== Ixodes ricinus Putative ubiquitin-conjugating enzyme e2 (A0A0K8RBW6) ==

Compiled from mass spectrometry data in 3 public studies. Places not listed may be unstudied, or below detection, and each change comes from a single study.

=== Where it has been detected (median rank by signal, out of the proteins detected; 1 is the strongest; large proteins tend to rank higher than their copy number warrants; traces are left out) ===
midgut; no. 200 of 820 (3 studies, 140 to 210)

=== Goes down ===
midgut of Ixodes ricinus nymphs; two days of feeding vs unfed: 2.6× (n=3)
midgut of Ixodes ricinus nymphs; fully fed vs unfed: 3.7× (n=3)
midgut of adult female Ixodes ricinus ticks; 3 days of feeding vs unfed: 2.4× (n=3)
midgut of adult female Ixodes ricinus ticks; 5 days of feeding vs unfed: 3.9× (n=3)
midgut of adult female Ixodes ricinus ticks; 6 days after detachment vs unfed: 3.8× (n=3)
midgut of adult female Ixodes ricinus ticks; 11 days after detachment vs unfed: quantified only in Unfed (n=3)